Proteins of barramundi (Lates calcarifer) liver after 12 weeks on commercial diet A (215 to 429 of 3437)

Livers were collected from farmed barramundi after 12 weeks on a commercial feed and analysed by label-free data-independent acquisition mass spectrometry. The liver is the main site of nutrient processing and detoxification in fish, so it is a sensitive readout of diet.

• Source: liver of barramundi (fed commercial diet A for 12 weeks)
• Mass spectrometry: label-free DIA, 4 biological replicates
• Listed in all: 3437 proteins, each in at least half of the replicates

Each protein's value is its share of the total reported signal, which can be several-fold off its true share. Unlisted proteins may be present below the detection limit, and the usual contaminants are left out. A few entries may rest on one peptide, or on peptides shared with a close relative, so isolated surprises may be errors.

RPS3A (Small ribosomal subunit protein eS1) [A0A4W6EPL4]: 710 ppm; ARF5 (ADP-ribosylation factor) [A0A4W6DNR0]: 710 ppm; LOC108890255 (trypsin (EC 3.4.21.4)) [A0A4W6CR17]: 710 ppm; PDIA6 (Protein disulfide-isomerase A6 (EC 5.3.4.1)) [A0A4W6F6C3]: 710 ppm; ALDH8A1 (Aldehyde dehydrogenase 8 family, member A1) [A0A4W6E994]: 710 ppm; RPS21 (40S ribosomal protein S21) [A0A4W6G1Q1]: 710 ppm; ANXA4 (Annexin) [A0A4W6CJX1]: 710 ppm; CTSZ (Cathepsin Z (EC 3.4.18.1)) [A0A4W6FXG0]: 700 ppm; HSPD1 (60 kDa heat shock protein, mitochondrial (EC 5.6.1.7) (60 kDa chaperonin) (Chaperonin 60) (Heat shock protein 60)) [A0A4W6CYR5]: 690 ppm; VCP (Transitional endoplasmic reticulum ATPase (EC 3.6.4.6) (Valosin-containing protein)) [A0A4W6G9D1]: 690 ppm; rps19 (Small ribosomal subunit protein eS19 (40S ribosomal protein S19)) [A0A4W6DA21]: 690 ppm; LOC108879399 (Clathrin heavy chain) [A0A4W6G0B5]: 680 ppm; aldh3a2b (Aldehyde dehydrogenase) [A0A4W6F2R1]: 680 ppm.
A0A4W6FEE1 (Alpha-2-macroglobulin bait region domain-containing protein): 680 ppm; TFG (Protein TFG isoform X1 (Trafficking from ER to golgi regulator)) [A0A4W6DA56]: 670 ppm; RPL3 (Large ribosomal subunit protein uL3 (60S ribosomal protein L3)) [A0A4W6E033]: 670 ppm; SUCLG1 (Succinate--CoA ligase) [A0A4W6BTN7]: 670 ppm; RPL17 (Large ribosomal subunit protein uL22 (60S ribosomal protein L17)) [A0A4W6EHG4]: 670 ppm; DDX52 (Large ribosomal subunit protein uL23 (60S ribosomal protein L23a)) [A0A4W6D7T8]: 670 ppm; UBA5 (Ubiquitin-like modifier-activating enzyme 5 (UFM1-activating enzyme)) [A0A4W6CXD9]: 660 ppm; RPL23 (Large ribosomal subunit protein uL14 (60S ribosomal protein L23)) [A0A4W6DVB2]: 660 ppm; RAD23B (UV excision repair protein RAD23) [A0A4W6CG24]: 650 ppm; ALLC (Allantoate amidinohydrolase) [A0A4W6FW93]: 650 ppm; MSN (Moesin a) [A0A4W6FFS9]: 650 ppm; PDIA4 (Protein disulfide-isomerase A4 (EC 5.3.4.1)) [A0A4W6CCJ1]: 640 ppm; PRDX4 (thioredoxin-dependent peroxiredoxin (EC 1.11.1.24)) [A0A4W6CTM9]: 640 ppm.
MED12 (60S ribosomal protein L36a) [A0A4W6BP60]: 630 ppm; A0A4W6FJH7 (Tubulin alpha chain): 630 ppm; A0A4W6F7W8 (Cytochrome P450 2K1-like): 620 ppm; zgc:153867 (Myosin light polypeptide 6 isoform X3 (Zgc:153867)) [A0A4W6F7J1]: 620 ppm; HDLBP (Vigilin (High density lipoprotein-binding protein)) [A0A4W6D806]: 610 ppm; RPS7 (40S ribosomal protein S7) [A0A4W6DFP1]: 610 ppm; PLIN2 (Perilipin) [A0A4W6EEP4]: 610 ppm; ARHGDIG (Rho GDP dissociation inhibitor (GDI) gamma (Rho GDP-dissociation inhibitor 3)) [A0A4W6C8T5]: 610 ppm; ANXA1 (Annexin) [A0A4W6FX60]: 610 ppm; mrps9 (Mitochondrial ribosomal protein S9) [A0A4W6D703]: 610 ppm; hsd17b12b (Hydroxysteroid (17-beta) dehydrogenase 12b (Very-long-chain 3-oxoacyl-CoA reductase-B)) [A0A4W6EPW0]: 600 ppm; A0A4W6FPN5 (Alpha-2-HS-glycoprotein 2): 600 ppm; PATJ (PATJ crumbs cell polarity complex component) [A0A4W6CYE4]: 600 ppm.
A0A4W6DWW2 (H15 domain-containing protein): 590 ppm; ANXA5 (Annexin) [A0A4W6ELN6]: 590 ppm; RPS24 (40S ribosomal protein S24) [A0A4W6D5U7]: 590 ppm; LOC108902305 (NADH-cytochrome b5 reductase (EC 1.6.2.2)) [A0A4W6EFZ4]: 590 ppm; RPL27A (Large ribosomal subunit protein uL15 (60S ribosomal protein L27a)) [A0A4W6C1Z7]: 590 ppm; HADHA (Trifunctional enzyme subunit alpha, mitochondrial (EC 1.1.1.211) (EC 4.2.1.17) (Monolysocardiolipin acyltransferase) (TP-alpha)) [A0A4W6C073]: 590 ppm; RPS20 (Small ribosomal subunit protein uS10 (40S ribosomal protein S20)) [A0A4W6FZ94]: 580 ppm; FBLN5 (Developmental arteries and neural crest EGF-like protein) [A0A4W6FE47]: 580 ppm; ATP5F1D (ATP synthase F(1) complex subunit delta, mitochondrial (ATP synthase F1 subunit delta) (F-ATPase delta subunit)) [A0A4W6C569]: 580 ppm; RPL7A (60S ribosomal protein L7a) [A0A4W6BLZ0]: 580 ppm; RPS25 (40S ribosomal protein S25) [A0A4W6FZY1]: 580 ppm; grhprb (Glyoxylate reductase/hydroxypyruvate reductase) [A0A4W6BMK5]: 580 ppm; A0A4W6CPR9 (Cytochrome P450 3A (EC 1.14.14.-)): 570 ppm.
LOC108895244 (RNA helicase (EC 3.6.4.13)) [A0A4W6DN14]: 570 ppm; RPS15 (40S ribosomal protein S15) [A0A4W6F7X1]: 570 ppm; A0A4W6E3S9 (Soluble scavenger receptor cysteine-rich domain-containing protein SSC5D): 570 ppm; TXNDC17 (Thioredoxin domain-containing protein 17) [A0A4W6DLM6]: 570 ppm; FARSA (phenylalanine--tRNA ligase (EC 6.1.1.20)) [A0A4W6ED72]: 560 ppm; LRBA (Neurobeachin (Lysosomal-trafficking regulator 2)) [A0A4W6ES33]: 560 ppm; RPLP1 (Large ribosomal subunit protein P1 (60S acidic ribosomal protein P1)) [A0A4W6DRG5]: 560 ppm; NCEH1 (Neutral cholesterol ester hydrolase 1 (EC 3.1.1.71) (Acetylalkylglycerol acetylhydrolase) (Arylacetamide deacetylase-like 1)) [A0A4W6DQF7]: 560 ppm; SLC25A3 (Solute carrier family 25 member 3 (Phosphate carrier protein, mitochondrial) (Phosphate transport protein)) [A0A4W6C4A1]: 550 ppm; ARCN1 (Coatomer subunit delta) [A0A4W6CMM4]: 550 ppm; ACTN4 (Actinin alpha 4 (Alpha-actinin-4 isoform X1)) [A0A4W6FX29]: 550 ppm; RPL38 (Large ribosomal subunit protein eL38 (60S ribosomal protein L38)) [A0A4W6E048]: 550 ppm; SARS1 (Serine--tRNA ligase, cytoplasmic (EC 6.1.1.11) (Seryl-tRNA synthetase)) [A0A4W6DCP4]: 550 ppm.
GDI2 (Rab GDP dissociation inhibitor) [A0A4W6EKD6]: 550 ppm; CELA1 (pancreatic elastase (EC 3.4.21.36)) [A0A4W6E0J0]: 540 ppm; METTL16 (U6 small nuclear RNA (adenine-(43)-N(6))-methyltransferase (EC 2.1.1.-)) [A0A4W6DHJ1]: 540 ppm; RGN (Regucalcin (EC 3.1.1.17) (Gluconolactonase)) [A0A4W6G0N7]: 540 ppm; LDHB (L-lactate dehydrogenase (EC 1.1.1.27)) [A0A4W6DE92]: 540 ppm; MTTP (Microsomal triglyceride transfer protein) [A0A4W6BUU8]: 540 ppm; MTPN (Myotrophin) [A0A4W6BWJ4]: 540 ppm; A0A4W6G7L3 (Cadherin-1): 530 ppm; PBLD (Phenazine biosynthesis like protein domain containing (Phenazine biosynthesis-like domain-containing protein 1 isoform X2)) [A0A4W6G0K0]: 530 ppm; SSR4 (Translocon-associated protein subunit delta (Signal sequence receptor subunit delta)) [A0A4W6ENY9]: 530 ppm; CPA1 (Carboxypeptidase A1 (EC 3.4.17.1)) [A0A4W6C471]: 530 ppm; GOT1 (Aspartate aminotransferase (EC 2.6.1.1)) [A0A4W6EJP1]: 530 ppm; H1-0 (H1.0 linker histone) [A0A4W6G0X6]: 520 ppm.
STT3A (Dolichyl-diphosphooligosaccharide--protein glycosyltransferase subunit STT3A (EC 2.4.99.18)) [A0A4W6E744]: 520 ppm; A0A4W6DM85 (15-hydroxyprostaglandin dehydrogenase): 520 ppm; LOC108894218 (small monomeric GTPase (EC 3.6.5.2)) [A0A4W6CY72]: 520 ppm; RPL30 (Large ribosomal subunit protein eL30 (60S ribosomal protein L30)) [A0A4W6DYP8]: 520 ppm; SUCLG2 (Succinate--CoA ligase) [A0A4W6FBS3]: 520 ppm; CRYL1 (Crystallin, lambda 1) [A0A4W6DPS4]: 520 ppm; eef1da (Eukaryotic translation elongation factor 1 delta a (guanine nucleotide exchange protein)) [A0A4W6BT81]: 520 ppm; PRDX3 (Thioredoxin-dependent peroxide reductase, mitochondrial (EC 1.11.1.24) (Thioredoxin-dependent peroxiredoxin 3)) [A0A4W6D119]: 510 ppm; ISOC2 (Isochorismatase domain containing 2 (Isochorismatase domain-containing protein 2)) [A0A4W6D7V7]: 510 ppm; LOC108892780 (Uncharacterized protein LOC108892780) [A0A4W6F654]: 510 ppm; GGCX (Vitamin K-dependent gamma-carboxylase (EC 4.1.1.90) (Gamma-glutamyl carboxylase) (Peptidyl-glutamate 4-carboxylase) (Vitamin K gamma glutamyl carboxylase)) [A0A4W6CE07]: 500 ppm; RPL5 (Large ribosomal subunit protein uL18 (60S ribosomal protein L5)) [A0A4W6CZG6]: 500 ppm; ABAT (4-aminobutyrate aminotransferase, mitochondrial) [A0A4W6DY50]: 500 ppm.
RPL9 (Large ribosomal subunit protein uL6 (60S ribosomal protein L9)) [A0A4W6BN20]: 500 ppm; ADK (Adenosine kinase (AK) (EC 2.7.1.20) (Adenosine 5'-phosphotransferase)) [A0A4W6DYW1]: 500 ppm; NDUFS1 (NADH-ubiquinone oxidoreductase 75 kDa subunit, mitochondrial (EC 7.1.1.2)) [A0A4W6EX28]: 500 ppm; AACS (Acetoacetyl-CoA synthetase (EC 6.2.1.16)) [A0A4W6EJC1]: 500 ppm; SOD2 (Superoxide dismutase) [A0A4W6EPN0]: 490 ppm; A0A4W6CPM8 (Uncharacterized protein): 490 ppm; CPNE1 (Copine-3 (Copine III)) [A0A4W6CMP1]: 490 ppm; CCDC22 (Coiled-coil domain-containing protein 22) [A0A4W6E614]: 490 ppm; PKLR (Pyruvate kinase (EC 2.7.1.40)) [A0A4W6FNB3]: 490 ppm; PSMB1 (Proteasome subunit beta) [A0A4W6FYT4]: 490 ppm; SEPTIN6 (Septin) [A0A4W6FRD9]: 490 ppm; HADHB (Trifunctional enzyme subunit beta, mitochondrial (EC 2.3.1.155) (EC 2.3.1.16) (TP-beta)) [A0A4W6DN50]: 490 ppm; CLTCL1 (Clathrin heavy chain) [A0A4W6BWK0]: 490 ppm.
CFL2 (Cofilin-2) [A0A4W6G6Z2]: 490 ppm; AGL (Glycogen debranching enzyme (EC 2.4.1.25) (EC 3.2.1.33) (Glycogen debrancher)) [A0A4W6G5M5]: 490 ppm; AARS1 (Alanine--tRNA ligase (EC 6.1.1.7) (Protein lactyltransferase AARS1)) [A0A4W6DLH0]: 480 ppm; LOC108882197 (peptidylprolyl isomerase (EC 5.2.1.8)) [A0A4W6E239]: 480 ppm; COPA (Coatomer subunit alpha) [A0A4W6BLM8]: 480 ppm; PRKCA (Protein kinase C (EC 2.7.11.13)) [A0A4W6FSJ8]: 480 ppm; atp5l (ATP synthase subunit g (ATPase subunit g)) [A0A4W6EDY7]: 480 ppm; AMT (Aminomethyltransferase (EC 2.1.2.10) (Glycine cleavage system T protein)) [A0A4W6G6L9]: 480 ppm; SQOR (Sulfide:quinone oxidoreductase, mitochondrial (EC 1.8.5.8) (Sulfide quinone oxidoreductase)) [A0A4W6CYY7]: 470 ppm; ACACA (acetyl-CoA carboxylase (EC 6.4.1.2)) [A0A4W6F7H0]: 470 ppm; A0A4W6CY41 (Flavin-containing monooxygenase (EC 1.-.-.-)): 470 ppm; GFPT1 (glutamine--fructose-6-phosphate transaminase (isomerizing) (EC 2.6.1.16)) [A0A4W6G719]: 460 ppm; GANAB (Neutral alpha-glucosidase AB (EC 3.2.1.207) (Alpha-glucosidase 2) (Glucosidase II subunit alpha)) [A0A4W6F5E5]: 460 ppm.
scp2a (Sterol carrier protein 2) [A0A4W6FR70]: 460 ppm; LOC108874633 (Fibrinogen alpha chain) [A0A4W6CP46]: 460 ppm; HSP90AA1 (Heat shock protein 90, alpha (cytosolic), class A member 1, tandem duplicate 2) [A0A4W6F1K2]: 460 ppm; CALR (Calreticulin) [A0A4W6G232]: 450 ppm; ETFA (Electron transfer flavoprotein subunit alpha (Alpha-ETF)) [A0A4W6CG56]: 450 ppm; DDAH1 (Dimethylarginine dimethylaminohydrolase 1) [A0A4W6FNR0]: 450 ppm; ACADM (Medium-chain specific acyl-CoA dehydrogenase, mitochondrial (EC 1.3.8.7)) [A0A4W6BIV8]: 450 ppm; SSR1 (Translocon-associated protein subunit alpha (TRAP-alpha) (Signal sequence receptor subunit alpha)) [A0A4W6DH68]: 450 ppm; CYP4V2 (Cytochrome P450 4V2) [A0A4W6ES92]: 450 ppm; FH (Fumarate hydratase, mitochondrial (EC 4.2.1.2)) [A0A4W6G3W2]: 450 ppm; BLMH (Bleomycin hydrolase (EC 3.4.22.40)) [A0A4W6CR32]: 450 ppm; LOC108891179 (C1q domain-containing protein) [A0A4W6E5F2]: 450 ppm; RPS12 (40S ribosomal protein S12) [A0A4W6E443]: 450 ppm.
DDOST (Dolichyl-diphosphooligosaccharide--protein glycosyltransferase 48 kDa subunit (Oligosaccharyl transferase 48 kDa subunit)) [A0A4W6BLG6]: 450 ppm; SARDH (Sarcosine dehydrogenase, mitochondrial (EC 1.5.8.3)) [A0A4W6C8M0]: 440 ppm; HPRT1 (Hypoxanthine phosphoribosyltransferase (EC 2.4.2.8)) [A0A4W6FRF3]: 440 ppm; COPB1 (Coatomer subunit beta (Beta-coat protein)) [A0A4W6DPE7]: 440 ppm; RPS16 (Small ribosomal subunit protein uS9 (40S ribosomal protein S16)) [A0A4W6C3V4]: 440 ppm; CARS1 (Cysteine--tRNA ligase, cytoplasmic (EC 6.1.1.16) (Cysteinyl-tRNA synthetase)) [A0A4W6CAT0]: 440 ppm; ALDH6A1 (Methylmalonate-semialdehyde/malonate-semialdehyde dehydrogenase [acylating], mitochondrial (EC 1.2.1.27) (Aldehyde dehydrogenase family 6 member A1)) [A0A4W6F0Q8]: 440 ppm; A0A4W6F5B3 (Aldehyde dehydrogenase 16 family, member A1): 440 ppm; A0A4W6F112 (EGF-like domain-containing protein): 440 ppm; OXCT1 (Succinyl-CoA:3-ketoacid-coenzyme A transferase (EC 2.8.3.5)) [A0A4W6CEU1]: 440 ppm; ATP5F1C (ATP synthase subunit gamma) [A0A4W6D516]: 430 ppm; A0A4W6F115 (Sodium/potassium-transporting ATPase subunit alpha): 430 ppm; MIF (Macrophage migration inhibitory factor (EC 5.3.2.1) (EC 5.3.3.12) (L-dopachrome isomerase) (L-dopachrome tautomerase) (Phenylpyruvate tautomerase)) [A0A4W6EPI0]: 430 ppm.
plin3 (Perilipin) [A0A4W6FUB0]: 430 ppm; LOC108903054 (Thioredoxin) [A0A4W6BS07]: 430 ppm; RAB1B (RAB1A, member RAS oncogene family a) [A0A4W6E3I0]: 430 ppm; LOC108892791 (C-type lectin domain family 10 member A isoform X1) [A0A4W6CTG7]: 430 ppm; IQGAP2 (IQ motif containing GTPase activating protein 2 (Ras GTPase-activating-like protein IQGAP2 isoform X1)) [A0A4W6G9Z4]: 430 ppm; TOMM70 (Mitochondrial import receptor subunit TOM70) [A0A4W6E1V2]: 430 ppm; A0A4W6DZQ8 (Sulfotransferase (EC 2.8.2.-)): 420 ppm; CCT7 (T-complex protein 1 subunit eta (TCP-1-eta) (CCT-eta)) [A0A4W6ELJ1]: 420 ppm; A0A4W6C2Q7 (UPAR/Ly6 domain-containing protein): 420 ppm; CAD (Multifunctional protein CAD) [A0A4W6DEP5]: 420 ppm; ARHGDIA (Rho GDP-dissociation inhibitor 1 (Rho-GDI alpha)) [A0A4W6BUF3]: 420 ppm; ACY1 (N-acyl-aliphatic-L-amino acid amidohydrolase (EC 3.5.1.14) (N-acyl-L-amino-acid amidohydrolase)) [A0A4W6DLN2]: 420 ppm; LOC108892856 (ribose-phosphate diphosphokinase (EC 2.7.6.1)) [A0A4W6F2C9]: 420 ppm.
LOC108889816 (Cytochrome c oxidase subunit 5B, mitochondrial (Cytochrome c oxidase polypeptide Vb)) [A0A4W6FCQ7]: 420 ppm; AKR7L (Aldo-keto reductase family 7, member A3 (aflatoxin aldehyde reductase)) [A0A4W6EZP3]: 410 ppm; EIF2S3 (protein-synthesizing GTPase (EC 3.6.5.3)) [A0A4W6G050]: 410 ppm; acsl6 (Arachidonate--CoA ligase (EC 6.2.1.15) (EC 6.2.1.3)) [A0A4W6E6Q2]: 410 ppm; TALDO1 (Transaldolase (EC 2.2.1.2)) [A0A4W6ERP8]: 410 ppm; ABHD14B (Putative protein-lysine deacylase ABHD14B (Alpha/beta hydrolase domain-containing protein 14B)) [A0A4W6CIP8]: 410 ppm; SLC2A2 (Solute carrier family 2 member 2 (Solute carrier family 2, facilitated glucose transporter member 2)) [A0A4W6CU72]: 410 ppm; LOC108901130 (C1q domain-containing protein) [A0A4W6CQU6]: 400 ppm; CRYM (Ketimine reductase mu-crystallin (EC 1.5.1.25) (NADP-regulated thyroid-hormone-binding protein)) [A0A4W6CS35]: 400 ppm; IMMT (MICOS complex subunit MIC60 (Mitofilin)) [A0A4W6DAH3]: 400 ppm; RPN2 (Dolichyl-diphosphooligosaccharide--protein glycosyltransferase subunit 2 (Ribophorin-2)) [A0A4W6D5B1]: 400 ppm; LOC108895834 (Alpha-1-antitrypsin homolog) [A0A4W6CEC6]: 400 ppm; COX4I2 (Cytochrome c oxidase subunit 4) [A0A4W6BQE2]: 400 ppm.
SPTAN1 (Spectrin alpha chain, non-erythrocytic 1 (Alpha-II spectrin) (Fodrin alpha chain)) [A0A4W6DTG9]: 400 ppm; DARS1 (Aspartate--tRNA ligase, cytoplasmic (EC 6.1.1.12) (Aspartyl-tRNA synthetase)) [A0A4W6DH37]: 400 ppm; PAICS (PurE domain-containing protein) [A0A4W6CL42]: 400 ppm; AGMAT (Agmatinase (putative)) [A0A4W6ED84]: 400 ppm; CP (Hephaestin (EC 1.16.3.1)) [A0A4W6F6L5]: 400 ppm; TST (Sulfurtransferase) [A0A4W6D6V8]: 400 ppm; BDH2 (Dehydrogenase/reductase SDR family member 6) [A0A4W6BTT7]: 400 ppm; A0A4W6FSV4 (Uncharacterized protein): 400 ppm; CAP1 (Adenylyl cyclase-associated protein) [A0A4W6F9K5]: 390 ppm; CFL1 (Cofilin-1) [A0A4W6EYY4]: 390 ppm; DECR1 (2,4-dienoyl-CoA reductase [(3E)-enoyl-CoA-producing], mitochondrial (EC 1.3.1.124) (2,4-dienoyl-CoA reductase) [A0A4W6DES8]: 390 ppm; HEXB (Beta-hexosaminidase (EC 3.2.1.52)) [A0A4W6F1E1]: 390 ppm; VCL (Vinculin (Metavinculin)) [A0A4W6C1H0]: 390 ppm.
RRBP1 (Ribosome binding protein 1a) [A0A4W6BVP6]: 390 ppm; ALDOA (Fructose-bisphosphate aldolase (EC 4.1.2.13)) [A0A4W6D8M5]: 390 ppm; calr3b (Calreticulin) [A0A4W6EF79]: 390 ppm; A0A4W6FE59 (Zgc:152951): 390 ppm; ATIC (Bifunctional purine biosynthesis protein ATIC (EC 2.1.2.3) (EC 3.5.4.10) (AICAR transformylase/inosine monophosphate cyclohydrolase)) [A0A4W6CN29]: 390 ppm; BLVRB (Biliverdin reductase B) [A0A4W6CZ02]: 380 ppm; ACOX1 (Acyl-coenzyme A oxidase) [A0A4W6F0E2]: 380 ppm; LOC108879544 (Proproteinase E) [A0A4W6F9W7]: 380 ppm; GOLGA1 (Large ribosomal subunit protein uL29 (60S ribosomal protein L35)) [A0A4W6G4J9]: 380 ppm; YARS1 (Tyrosine--tRNA ligase (EC 6.1.1.1) (Tyrosyl-tRNA synthetase)) [A0A4W6FQ21]: 380 ppm; PMVK (Phosphomevalonate kinase (PMKase) (EC 2.7.4.2)) [A0A4W6DEE6]: 380 ppm; RPS28 (Small ribosomal subunit protein eS28 (40S ribosomal protein S28)) [A0A4W6FBT1]: 380 ppm; A0A4W6F8D9 (Sushi domain-containing protein): 380 ppm.
PNPO (pyridoxal 5'-phosphate synthase (EC 1.4.3.5)) [A0A4W6E094]: 380 ppm; LOC108898284 (Leukocyte elastase inhibitor (Serpin B1) (Serpin B6)) [A0A4W6E6E6]: 380 ppm; RPS17 (Small ribosomal subunit protein eS17 (40S ribosomal protein S17)) [A0A4W6FE15]: 380 ppm; COPE (Coatomer subunit epsilon) [A0A4W6FRY8]: 380 ppm; SH3GL1 (Endophilin-A2 (Endophilin-2)) [A0A4W6FVA8]: 370 ppm; COTL1 (Coactosin-like protein) [A0A4W6F107]: 370 ppm; DNAJA2 (DnaJ homolog subfamily A member 2) [A0A4W6G1E3]: 370 ppm; ETFB (Electron transfer flavoprotein subunit beta (Beta-ETF)) [A0A4W6BT12]: 370 ppm; LIN9 (Lin-9 DREAM MuvB core complex component) [A0A4W6D8E6]: 360 ppm; A0A4W6CM37 (Anion exchange protein): 360 ppm; si:ch211-117n7.7 (Monoacylglycerol lipase ABHD12-like (Si:ch211-117n7.6)) [A0A4W6D1Z9]: 360 ppm; YWHAQ (14-3-3 protein beta/alpha-1 (Tyrosine 3-monooxygenase/tryptophan 5-monooxygenase activation protein, theta polypeptide b)) [A0A4W6FFC4]: 360 ppm; GSN (Gelsolin (ADF) (Actin-depolymerizing factor)) [A0A4W6FD02]: 360 ppm.
ACAA1 (3-ketoacyl-CoA thiolase, peroxisomal (Acetyl-CoA acyltransferase 1)) [A0A4W6DKT8]: 360 ppm; tubb4bl (Tubulin beta chain) [A0A4W6G029]: 360 ppm; A0A4W6F6V9 (Apolipoprotein Bb, tandem duplicate 1): 350 ppm; DHRS9 (Dehydrogenase/reductase (SDR family) member 9 (Dehydrogenase/reductase SDR family member 9)) [A0A4W6FLR1]: 350 ppm; STEAP4 (STEAP family member 4) [A0A4W6DSM6]: 350 ppm; A0A4W6DKI6 (MACPF domain-containing protein): 350 ppm; GAPDHS (Glyceraldehyde-3-phosphate dehydrogenase (EC 1.2.1.12)) [A0A4W6EDU9]: 350 ppm.